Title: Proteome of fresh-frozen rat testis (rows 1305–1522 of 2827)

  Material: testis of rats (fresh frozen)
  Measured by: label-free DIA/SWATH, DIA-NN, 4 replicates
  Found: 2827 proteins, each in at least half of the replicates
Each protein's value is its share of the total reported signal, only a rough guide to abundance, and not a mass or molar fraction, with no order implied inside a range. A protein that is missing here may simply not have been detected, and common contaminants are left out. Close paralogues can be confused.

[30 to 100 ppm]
  Abcd3 ATP-binding cassette sub-family D member 3
  Abcf1 ATP-binding cassette sub-family F member 1
  Abhd14b Putative protein-lysine deacylase ABHD14B
  Acadvl Very long-chain specific acyl-CoA dehydrogenase, mitochondrial
  Acbd6 Acyl-CoA-binding domain-containing protein 6
  Acot2 Acyl-coenzyme A thioesterase 2, mitochondrial
  Acot8 Acyl-coenzyme A thioesterase 8
  Acsf2 Medium-chain acyl-CoA ligase ACSF2, mitochondrial
  Acsl1 Long-chain-fatty-acid--CoA ligase 1
  Actl7a Actin-like protein 7A
  Acyp2 Acylphosphatase-2
  Ada Adenosine deaminase
  Adcy5 Adenylate cyclase type 5
  Adi1 Acireductone dioxygenase
  Adprh ADP-ribosylhydrolase ARH1
  Aga N(4)-(Beta-N-acetylglucosaminyl)-L-asparaginase
  Agpat4 1-acyl-sn-glycerol-3-phosphate acyltransferase delta
  Aip AH receptor-interacting protein
  Akap1 A-kinase anchor protein 1, mitochondrial
  Akr1c9 3-alpha-hydroxysteroid dehydrogenase
  Aldh1b1 Aldehyde dehydrogenase X, mitochondrial
  Ampd2 AMP deaminase 2
  Anxa1 Annexin A1
  Anxa3 Annexin A3
  Aox1 Aldehyde oxidase 1
  Aox3 Aldehyde oxidase 3
  Appl2 DCC-interacting protein 13-beta
  Arglu1 Arginine and glutamate-rich protein 1
  Asgr1 Asialoglycoprotein receptor 1
  Atad3a ATPase family AAA domain-containing protein 3A
  Atg7 Ubiquitin-like modifier-activating enzyme ATG7
  Atp2b4 Plasma membrane calcium-transporting ATPase 4
  Atp6v1c1 V-type proton ATPase subunit C 1
  Atp6v1f V-type proton ATPase subunit F
  Bag5 BAG family molecular chaperone regulator 5
  Baiap2 BAR/IMD domain-containing adapter protein 2
  Bles03 UPF0696 protein C11orf68 homolog
  Bspry B box and SPRY domain-containing protein
  C4 Complement C4
  Capg Macrophage-capping protein
  Cavin3 Caveolae-associated protein 3
  Cdc37l1 Hsp90 co-chaperone Cdc37-like 1
  Cdc5l Cell division cycle 5-like protein
  Celf1 CUGBP Elav-like family member 1
  Cep41 Centrosomal protein of 41 kDa
  Cfap298 Cilia- and flagella-associated protein 298
  Chdh Choline dehydrogenase, mitochondrial
  Chmp3 Charged multivesicular body protein 3
  Chordc1 Cysteine and histidine-rich domain-containing protein 1
  Clic4 Chloride intracellular channel protein 4
  Clic6 Chloride intracellular channel protein 6
  Clns1a Methylosome subunit pICln
  Clpb Mitochondrial disaggregase
  Coq9 Ubiquinone biosynthesis protein COQ9, mitochondrial
  Coro7 Coronin-7
  Cpt1a Carnitine O-palmitoyltransferase 1, liver isoform
  Cpt1b Carnitine O-palmitoyltransferase 1, muscle isoform
  Crkl Crk-like protein
  Cst3 Cystatin-C
  Ctsl Procathepsin L
  Dhfr Dihydrofolate reductase
  Dmd Dystrophin
  Dnajc8 DnaJ homolog subfamily C member 8
  Dpy30 Protein dpy-30 homolog
  Dync1li1 Cytoplasmic dynein 1 light intermediate chain 1
  Echdc1 Ethylmalonyl-CoA decarboxylase
  Echdc3 Enoyl-CoA hydratase domain-containing protein 3, mitochondrial
  Efhd2 EF-hand domain-containing protein D2
  Eif1a Eukaryotic translation initiation factor 1A
  Eif2b5 Translation initiation factor eIF2B subunit epsilon
  Eln Elastin
  Eml2 Echinoderm microtubule-associated protein-like 2
  Esyt1 Extended synaptotagmin-1
  Exoc4 Exocyst complex component 4
  FABP12 Fatty acid-binding protein 12
  Faf1 FAS-associated factor 1
  Fam118b Protein FAM118B
  Fam221a Protein FAM221A
  Fbxo7 F-box only protein 7
  Fhl5 Four and a half LIM domains protein 5
  Galm Galactose mutarotase
  Gja1 Gap junction alpha-1 protein
  Gnas Guanine nucleotide-binding protein G(s) subunit alpha isoforms short
  Gsk3a Glycogen synthase kinase-3 alpha
  Hdgfl2 Hepatoma-derived growth factor-related protein 2
  Hdlbp Vigilin
  Hexb Beta-hexosaminidase subunit beta
  Hmga1 High mobility group protein HMG-I/HMG-Y
  Hmgcl Hydroxymethylglutaryl-CoA lyase, mitochondrial
  Hmgn2 Non-histone chromosomal protein HMG-17
  Hpcal1 Hippocalcin-like protein 1
  Hspa14 Heat shock 70 kDa protein 14
  Hspbp1 Hsp70-binding protein 1
  Idi1 Isopentenyl-diphosphate Delta-isomerase 1
  ifitm3 Interferon-induced transmembrane protein 3
  Ift172 Intraflagellar transport protein 172 homolog
  Ift70a2 Intraflagellar transport protein 70A2
  Ift81 Intraflagellar transport protein 81 homolog
  Iqcd Dynein regulatory complex protein 10
  Isoc1 Isochorismatase domain-containing protein 1
  Ist1 IST1 homolog
  Itgb1 Integrin beta-1
  Jam3 Junctional adhesion molecule C
  Kif27 Kinesin-like protein KIF27
  Kpna1 Importin subunit alpha-5
  Lamtor1 Ragulator complex protein LAMTOR1
  Letm1 Mitochondrial proton/calcium exchanger protein
  Lin7a Protein lin-7 homolog A
  Lrrfip2 Leucine-rich repeat flightless-interacting protein 2
  Lyrm7 Complex III assembly factor LYRM7
  Macf1 Microtubule-actin cross-linking factor 1
  Mageb16 Melanoma-associated antigen B16
  Magt1 Dolichyl-diphosphooligosaccharide--protein glycosyltransferase subunit MAGT1
  Man2c1 Alpha-mannosidase 2C1
  Map2 Microtubule-associated protein 2
  Map2k2/Map2k1 Dual specificity mitogen-activated protein kinase kinase 2
  Map6 Microtubule-associated protein 6
  Marchf10 Probable E3 ubiquitin-protein ligase MARCHF10
  Mcpt1 Mast cell protease 1
  Mcrip1 Mapk-regulated corepressor-interacting protein 1
  Mogs Mannosyl-oligosaccharide glucosidase
  Mprip Myosin phosphatase Rho-interacting protein
  Mpst 3-mercaptopyruvate sulfurtransferase
  Mtdh Protein LYRIC
  Myo1c Unconventional myosin-Ic
  Naa11 N-alpha-acetyltransferase 11
  Nampt Nicotinamide phosphoribosyltransferase
  Ncln BOS complex subunit NCLN
  Ndrg3 Protein NDRG3
  Ndufb1 NADH dehydrogenase [ubiquinone] 1 beta subcomplex subunit 1
  Nedd4 E3 ubiquitin-protein ligase NEDD4
  Nfatc2ip NFATC2-interacting protein
  Nfs1 Cysteine desulfurase
  Ngly1 Peptide-N(4)-(N-acetyl-beta-glucosaminyl)asparagine amidase
  Nherf1 Na(+)/H(+) exchange regulatory cofactor NHE-RF1
  Nid2 Nidogen-2
  Nln Neurolysin, mitochondrial
  Nme7 Nucleoside diphosphate kinase homolog 7
  Nmral1 NmrA-like family domain-containing protein 1
  Nudt3 Diphosphoinositol polyphosphate phosphohydrolase 1
  Nup62 Nuclear pore glycoprotein p62
  Nup88 Nuclear pore complex protein Nup88
  P20762 Ig gamma-2C chain C region
  Pacs1 Phosphofurin acidic cluster sorting protein 1
  Pak2 Serine/threonine-protein kinase PAK 2
  Pcca Propionyl-CoA carboxylase alpha chain, mitochondrial
  Pcnp PEST proteolytic signal-containing nuclear protein
  Pctp Phosphatidylcholine transfer protein
  Pdha1 Pyruvate dehydrogenase E1 component subunit alpha, somatic form, mitochondrial
  Pdlim1 PDZ and LIM domain protein 1
  Pex14 Peroxisomal membrane protein PEX14
  Pex19 Peroxisomal biogenesis factor 19
  Pfkfb2 6-phosphofructo-2-kinase/fructose-2,6-bisphosphatase 2
  Pfkfb3/Pfkfb1/Pfkfb4/… 6-phosphofructo-2-kinase/fructose-2,6-bisphosphatase 3
  Pgam5 Serine/threonine-protein phosphatase PGAM5, mitochondrial
  Phf5a PHD finger-like domain-containing protein 5A
  Phyhipl Phytanoyl-CoA hydroxylase-interacting protein-like
  Picalm Phosphatidylinositol-binding clathrin assembly protein
  Plbd1 Phospholipase B-like 1
  Plbd2 Putative phospholipase B-like 2
  Ppig Peptidyl-prolyl cis-trans isomerase G
  Ppp2ca Serine/threonine-protein phosphatase 2A catalytic subunit alpha isoform
  Ppp6c Serine/threonine-protein phosphatase 6 catalytic subunit
  Prep Prolyl endopeptidase
  Prkar2b cAMP-dependent protein kinase type II-beta regulatory subunit
  Prkce Protein kinase C epsilon type
  Prnp Major prion protein
  Ptpmt1 Phosphatidylglycerophosphatase and protein-tyrosine phosphatase 1
  Q3KR64 Uncharacterized protein CXorf49 homolog
  Rab21 Ras-related protein Rab-21
  Rab31 Ras-related protein Rab-31
  Rab4b Ras-related protein Rab-4B
  Rab8a Ras-related protein Rab-8A
  Rbbp9 Serine hydrolase RBBP9
  Rbm4b RNA-binding protein 4B
  Rheb GTP-binding protein Rheb
  Rtn3 Reticulon-3
  Rufy3 Protein RUFY3
  Sbds Ribosome maturation protein SBDS
  Scarb2 Lysosome membrane protein 2
  Scpep1 Retinoid-inducible serine carboxypeptidase
  Scrn1 Secernin-1
  Septin11 Septin-11
  Serping1 Plasma protease C1 inhibitor
  Sf3b4 Splicing factor 3B subunit 4
  Skic8 Superkiller complex protein 8
  Slc25a18 Mitochondrial glutamate carrier 2
  Smc1a Structural maintenance of chromosomes protein 1A
  Smu1 WD40 repeat-containing protein SMU1
  Sorbs2 Sorbin and SH3 domain-containing protein 2
  Spata24 Spermatogenesis-associated protein 24
  Stk11 Serine/threonine-protein kinase STK11
  Stx7 Syntaxin-7
  Sycp3 Synaptonemal complex protein 3
  Tcea2 Transcription elongation factor A protein 2
  Tdrp Testis development-related protein
  Tesmin Tesmin
  Timm8b Mitochondrial import inner membrane translocase subunit Tim8 B
  Tjp1 Tight junction protein ZO-1
  Tmed7 Transmembrane emp24 domain-containing protein 7
  Tmem30a Cell cycle control protein 50A
  Tmem43 Transmembrane protein 43
  Tomm22 Mitochondrial import receptor subunit TOM22 homolog
  Tomm40 Mitochondrial import receptor subunit TOM40 homolog
  Tpd52l2 Tumor protein D54
  Trip12 E3 ubiquitin-protein ligase TRIP12
  Tsx Testis-specific protein TSX
  U2af1l4 Splicing factor U2AF 26 kDa subunit
  Ubl4a Ubiquitin-like protein 4A
  Uggt1 UDP-glucose:glycoprotein glucosyltransferase 1
  Vps4a Vacuolar protein sorting-associated protein 4A
  Vwa5a von Willebrand factor A domain-containing protein 5A
  Wbp11 WW domain-binding protein 11
  Wbp2 WW domain-binding protein 2
  Wdr35 WD repeat-containing protein 35
  Wdr81 WD repeat-containing protein 81
  Yars1 Tyrosine--tRNA ligase, cytoplasmic
  Ykt6 Synaptobrevin homolog YKT6